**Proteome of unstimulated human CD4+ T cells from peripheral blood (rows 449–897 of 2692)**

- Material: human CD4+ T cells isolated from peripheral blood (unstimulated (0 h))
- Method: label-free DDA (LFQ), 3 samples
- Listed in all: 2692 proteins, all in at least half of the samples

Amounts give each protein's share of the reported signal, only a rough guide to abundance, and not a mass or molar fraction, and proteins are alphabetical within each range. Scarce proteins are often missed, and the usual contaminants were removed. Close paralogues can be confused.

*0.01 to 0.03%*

| Gene | Protein id |
| --- | --- |
| AAK1 | Q2M2I8 |
| AARS1 | P49588 |
| ABCE1 | P61221 |
| ABCF1 | Q8NE71 |
| ABHD14B | Q96IU4 |
| ACAA2 | P42765 |
| ACADVL | P49748 |
| ACAP1 | Q15027 |
| ACAT1 | P24752 |
| ACIN1 | Q9UKV3 |
| ACLY | P53396 |
| ACP1 | P24666 |
| ACTL6A | O96019 |
| ACTR1B | P42025 |
| ADAR | P55265 |
| ADD1 | P35611 |
| ADD3 | Q9UEY8 |
| ADH5 | P11766 |
| ADSL | P30566 |
| AHSA1 | O95433 |
| AIFM1 | O95831 |
| AIP | O00170 |
| AKR1A1 | P14550 |
| ALOX5AP | P20292 |
| ANKRD44 | Q8N8A2 |
| ANP32A | P39687 |
| ANP32B | Q92688 |
| ANP32E | Q9BTT0 |
| ANXA7 | P20073 |
| APBB1IP | Q7Z5R6 |
| APEH | P13798 |
| API5 | Q9BZZ5 |
| APMAP | Q9HDC9 |
| ARCN1 | P48444 |
| ARHGAP1 | Q07960 |
| ARHGAP25 | P42331 |
| ARHGAP4 | P98171 |
| ATM | Q13315 |
| ATP2A3 | Q93084 |
| ATP5F1C | P36542 |
| ATP5F1D | P30049 |
| ATP5MG | O75964 |
| ATP5PB | P24539 |
| ATP5PF | P18859 |
| AURKB | Q96GD4 |
| BACC1 | Q8IXM2 |
| BAX | Q07812 |
| BCAP31 | P51572 |
| BIN1 | O00499 |
| BIN2 | Q9UBW5 |
| BTF3 | P20290 |
| BUB3 | O43684 |
| CAB39 | Q9Y376 |
| CACYBP | Q9HB71 |
| CAD | P27708 |
| CAPN2 | P17655 |
| CAPZA2 | P47755 |
| CAST | P20810 |
| CAT | P04040 |
| CD247 | P20963 |
| CD3E | P07766 |
| CD44 | P16070 |
| CD47 | Q08722 |
| CDC37 | Q16543 |
| CDC5L | Q99459 |
| CHD4 | Q14839 |
| CLC | Q05315 |
| CMPK1 | P30085 |
| COPB1 | P53618 |
| COPB2 | P35606 |
| COPG1 | Q9Y678 |
| COX7A2 | P14406 |
| CPNE1 | Q99829 |
| CPNE3 | O75131 |
| CRKL | P46109 |
| CRLF3 | Q8IUI8 |
| CRYZ | Q08257 |
| CTSD | P07339 |
| CTSG | P08311 |
| CYB5B | O43169 |
| CYB5R3 | P00387 |
| CYFIP2 | Q96F07 |
| DAZAP1 | Q96EP5 |
| DCPS | Q96C86 |
| DCTN1 | Q14203 |
| DCTN4 | Q9UJW0 |
| DDB1 | Q16531 |
| DDOST | P39656 |
| DDX21 | Q9NR30 |
| DDX39A | O00148 |
| DDX3X | O00571 |
| DDX42 | Q86XP3 |
| DDX6 | P26196 |
| DECR1 | Q16698 |
| DEF6 | Q9H4E7 |
| DEK | P35659 |
| DLAT | P10515 |
| DLD | P09622 |
| DLST | P36957 |
| DNAJC8 | O75937 |
| DNAJC9 | Q8WXX5 |
| DNM2 | P50570 |
| DNPEP | Q9ULA0 |
| DOCK8 | Q8NF50 |
| DOK2 | O60496 |
| DPYSL2 | Q16555 |
| ECH1 | Q13011 |
| ECHS1 | P30084 |
| EEF1B2 | P24534 |
| EFHD2 | Q96C19 |
| EIF1AY | O14602 |
| EIF2S1 | P05198 |
| EIF2S3/EIF2S3B | P41091 |
| EIF3B | P55884 |
| EIF3C/EIF3CL | Q99613 |
| EIF3D | O15371 |
| EIF3E | P60228 |
| EIF3F | O00303 |
| EIF3G | O75821 |
| EIF4A2 | Q14240 |
| EIF4B | P23588 |
| EIF4H | Q15056 |
| EIF5B | O60841 |
| ELAVL1 | Q15717 |
| ELMO1 | Q92556 |
| EML4 | Q9HC35 |
| ENO2 | P09104 |
| ENSA | O43768 |
| EPX | P11678 |
| ERAP1 | Q9NZ08 |
| ERO1A | Q96HE7 |
| ERP29 | P30040 |
| ESD | P10768 |
| ESYT2 | A0FGR8 |
| ETFB | P38117 |
| EWSR1 | Q01844 |
| FAM107B | Q9H098 |
| FAM120A | Q9NZB2 |
| FARSA | Q9Y285 |
| FARSB | Q9NSD9 |
| FAU | P62861 |
| FH | P07954 |
| FKBP3 | Q00688 |
| FKBP4 | Q02790 |
| FKBP5 | Q13451 |
| FLII | Q13045 |
| FLNB | O75369 |
| FLOT2 | Q14254 |
| FNBP1 | Q96RU3 |
| G6PD | P11413 |
| GALM | Q96C23 |
| GARS1 | P41250 |
| GART | P22102 |
| GATD3 | P0DPI2 |
| GBP1 | P32455 |
| GCN1 | Q92616 |
| GDI1 | P31150 |
| GLO1 | Q04760 |
| GLS | O94925 |
| GNB1 | P62873 |
| GOT1 | P17174 |
| GRAP2 | O75791 |
| GRB2 | P62993 |
| GSTM1/GSTM4 | P09488 |
| GSTO1 | P78417 |
| GTF2I | P78347 |
| H1-0 | P07305 |
| HADH | Q16836 |
| HARS1 | P12081 |
| HECTD1 | Q9ULT8 |
| HLA-B | P01889 |
| HLA-C | P10321 |
| HMOX2 | P30519 |
| HNRNPAB | Q99729 |
| HNRNPDL | O14979 |
| HSPH1 | Q92598 |
| HUWE1 | Q7Z6Z7 |
| HYOU1 | Q9Y4L1 |
| IARS1 | P41252 |
| IARS2 | Q9NSE4 |
| IDH3A | P50213 |
| IMPA1 | P29218 |
| IMPDH2 | P12268 |
| INPP5D | Q92835 |
| IPO5 | O00410 |
| ITGAL | P20701 |
| ITGB2 | P05107 |
| JPT1 | Q9UK76 |
| KCNAB2 | Q13303 |
| LAP3 | P28838 |
| LARS1 | Q9P2J5 |
| LCP2 | Q13094 |
| LGALS1 | P09382 |
| LONP1 | P36776 |
| LPXN | O60711 |
| LRRC47 | Q8N1G4 |
| LSM2 | Q9Y333 |
| LSM5 | Q9Y4Y9 |
| LSM8 | O95777 |
| LUC7L2 | Q9Y383 |
| LYPLA2 | O95372 |
| MAGOHB | Q96A72 |
| MAP2K1 | Q02750 |
| MAPK1 | P28482 |
| ME2 | P23368 |
| MPO | P05164 |
| MTA2 | O94776 |
| MTDH | Q86UE4 |
| MTPN | P58546 |
| NACA | Q13765 |
| NAGK | Q9UJ70 |
| NAP1L1 | P55209 |
| NAPA | P54920 |
| NARS1 | O43776 |
| NASP | P49321 |
| NDRG1 | Q92597 |
| NDUFA9 | Q16795 |
| NDUFS1 | P28331 |
| NDUFV1 | P49821 |
| NFKB1 | P19838 |
| NFKB2 | Q00653 |
| NOLC1 | Q14978 |
| NOP2 | P46087 |
| NPEPPS | P55786 |
| NSFL1C | Q9UNZ2 |
| NSUN2 | Q08J23 |
| NUDT21 | O43809 |
| NUP210 | Q8TEM1 |
| NUP50 | Q9UKX7 |
| NUP93 | Q8N1F7 |
| NUTF2 | P61970 |
| OLA1 | Q9NTK5 |
| OSTF1 | Q92882 |
| OTUB1 | Q96FW1 |
| OXCT1 | P55809 |
| PABPN1 | Q86U42 |
| PAFAH1B1 | P43034 |
| PAICS | P22234 |
| PAXX | Q9BUH6 |
| PCMT1 | P22061 |
| PCNP | Q8WW12 |
| PDAP1 | Q13442 |
| PDHB | P11177 |
| PDIA6 | Q15084 |
| PDS5A | Q29RF7 |
| PDS5B | Q9NTI5 |
| PFKP | Q01813 |
| PGD | P52209 |
| PGLS | O95336 |
| PGM1 | P36871 |
| PHPT1 | Q9NRX4 |
| PIK3R1 | P27986 |
| PIP4K2A | P48426 |
| PLIN3 | O60664 |
| PML | P29590 |
| PPA1 | Q15181 |
| PPP1CA | P62136 |
| PPP1R18 | Q6NYC8 |
| PPP1R7 | Q15435 |
| PPP6R1 | Q9UPN7 |
| PRDX3 | P30048 |
| PRKACB | P22694 |
| PRKAR1A | P10644 |
| PRKAR2A | P13861 |
| PRKCB | P05771 |
| PRKCSH | P14314 |
| PRPF19 | Q9UMS4 |
| PRPSAP2 | O60256 |
| PRRC2C | Q9Y520 |
| PSMA3 | P25788 |
| PSMA4 | P25789 |
| PSMA6 | P60900 |
| PSMB10 | P40306 |
| PSMB2 | P49721 |
| PSMB3 | P49720 |
| PSMB4 | P28070 |
| PSMB8 | P28062 |
| PSMB9 | P28065 |
| PSMC2 | P35998 |
| PSMC3 | P17980 |
| PSMC4 | P43686 |
| PSMC5 | P62195 |
| PSMC6 | P62333 |
| PSMD1 | Q99460 |
| PSMD11 | O00231 |
| PSMD12 | O00232 |
| PSMD2 | Q13200 |
| PSMD3 | O43242 |
| PSMD4 | P55036 |
| PSMD5 | Q16401 |
| PSMD6 | Q15008 |
| PSMD7 | P51665 |
| PSPC1 | Q8WXF1 |
| PTPA | Q15257 |
| PTPRCAP | Q14761 |
| PUF60 | Q9UHX1 |
| PURA | Q00577 |
| PXN | P49023 |
| PYGB | P11216 |
| RAB10 | P61026 |
| RAB5C | P51148 |
| RAB6A/RAB6B | P20340 |
| RAD23B | P54727 |
| RALY | Q9UKM9 |
| RANBP1 | P43487 |
| RANBP2 | P49792 |
| RANGAP1 | P46060 |
| RASAL3 | Q86YV0 |
| RBM25 | P49756 |
| RBM3 | P98179 |
| RBM39 | Q14498 |
| RBM8A | Q9Y5S9 |
| RCC1 | P18754 |
| RCC2 | Q9P258 |
| RCSD1 | Q6JBY9 |
| RECQL | P46063 |
| RGS10 | O43665 |
| RHOA/RHOC | P61586 |
| RNH1 | P13489 |
| RNPEP | Q9H4A4 |
| RO60 | P10155 |
| RPA3 | P35244 |
| RPL10 | P27635 |
| RPL14 | P50914 |
| RPL19 | P84098 |
| RPL23 | P62829 |
| RPL26/RPL26L1 | P61254 |
| RPL28 | P46779 |
| RPL35 | P42766 |
| RPL38 | P63173 |
| RPL8 | P62917 |
| RPN2 | P04844 |
| RPRD1B | Q9NQG5 |
| RPS11 | P62280 |
| RPS15 | P62841 |
| RPS23 | P62266 |
| RPS24 | P62847 |
| RPS26/RPS26P11 | P62854 |
| RPS27 | P42677 |
| RPS28 | P62857 |
| RPS29 | P62273 |
| RSL1D1 | O76021 |
| RTN4 | Q9NQC3 |
| RTRAF | Q9Y224 |
| RUVBL1 | Q9Y265 |
| RUVBL2 | Q9Y230 |
| S100A9 | P06702 |
| SAE1 | Q9UBE0 |
| SAFB | Q15424 |
| SART1 | O43290 |
| SART3 | Q15020 |
| SASH3 | O75995 |
| SDHB | P21912 |
| SEC22B | O75396 |
| SELENOH | Q8IZQ5 |
| SEPHS1 | P49903 |
| SF1 | Q15637 |
| SF3A3 | Q12874 |
| SH2D1A | O60880 |
| SHMT2 | P34897 |
| SLC25A11 | Q02978 |
| SLC25A24 | Q6NUK1 |
| SLC25A5 | P05141 |
| SLFN5 | Q08AF3 |
| SMARCA5 | O60264 |
| SMC3 | Q9UQE7 |
| SMCHD1 | A6NHR9 |
| SNRNP70 | P08621 |
| SNRPA | P09012 |
| SNRPA1 | P09661 |
| SNRPD1 | P62314 |
| SNRPD2 | P62316 |
| SNRPD3 | P62318 |
| SNRPE | P62304 |
| SNRPN/SNRPB | P63162 |
| SNU13 | P55769 |
| SOD2 | P04179 |
| SRI | P30626 |
| SRP68 | Q9UHB9 |
| SRP72 | O76094 |
| SRP9 | P49458 |
| SRRM2 | Q9UQ35 |
| SRRT | Q9BXP5 |
| SRSF2 | Q01130 |
| SRSF3 | P84103 |
| SRSF4 | Q08170 |
| SSR4 | P51571 |
| SSRP1 | Q08945 |
| ST13/ST13P4/ST13P5 | P50502 |
| STAT3 | P40763 |
| STAT5A | P42229 |
| STK10 | O94804 |
| STK26 | Q9P289 |
| STMN1 | P16949 |
| SUPT16H | Q9Y5B9 |
| SYNE1 | Q8NF91 |
| TAF15 | Q92804 |
| TAP1 | Q03518 |
| TAP2 | Q03519 |
| TAPBP | O15533 |
| TARDBP | Q13148 |
| TBC1D10C | Q8IV04 |
| TBC1D5 | Q92609 |
| TBCA | O75347 |
| TBCB | Q99426 |
| TCEA1 | P23193 |
| TCOF1 | Q13428 |
| TFAM | Q00059 |
| THUMPD1 | Q9NXG2 |
| TMEM109 | Q9BVC6 |
| TMEM43 | Q9BTV4 |
| TMOD3 | Q9NYL9 |
| TMX1 | Q9H3N1 |
| TOP1 | P11387 |
| TOP2B | Q02880 |
| TOR1AIP1 | Q5JTV8 |
| TPP1 | O14773 |
| TPP2 | P29144 |
| TRA2B | P62995 |
| TRAF3IP3 | Q9Y228 |
| TSN | Q15631 |
| TSTD1 | Q8NFU3 |
| TXN | P10599 |
| TXNL1 | O43396 |
| U2AF2 | P26368 |
| UBA2 | Q9UBT2 |
| UBA6 | A0AVT1 |
| UBE2I | P63279 |
| UBLCP1 | Q8WVY7 |
| UBTF | P17480 |
| UFM1 | P61960 |
| UGGT1 | Q9NYU2 |
| UQCRC1 | P31930 |
| UQCRC2 | P22695 |
| UQCRFS1/UQCRFS1P1 | P47985 |
| USP14 | P54578 |
| USP7 | Q93009 |
| VARS1 | P26640 |
| VASP | P50552 |
| VPS35 | Q96QK1 |
| VPS4B | O75351 |
| WARS1 | P23381 |
| WIPF1 | O43516 |
| XPO1 | O14980 |
| YARS1 | P54577 |
| YWHAH | Q04917 |
| ZAP70 | P43403 |
| ZC3HAV1 | Q7Z2W4 |
| ZNF207 | O43670 |